## I79_001963 Arginine--tRNA ligase, cytoplasmic in Cricetulus griseus [G3GW47]

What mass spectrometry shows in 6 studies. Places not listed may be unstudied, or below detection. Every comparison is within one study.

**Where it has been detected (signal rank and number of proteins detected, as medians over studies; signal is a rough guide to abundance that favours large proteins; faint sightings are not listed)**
CHO-K1 cells; no. 430 of 3700 (4 studies, 280 to 750)
CHO-K1GS cells; no. 940 of 4700 (1 study)

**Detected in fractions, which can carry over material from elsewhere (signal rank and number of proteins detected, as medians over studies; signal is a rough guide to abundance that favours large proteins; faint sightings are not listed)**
CHO cells, culture medium; no. 330 of 1400 (1 study)
CHO cells, subcellular fractions pooled; no. 680 of 4600 (1 study)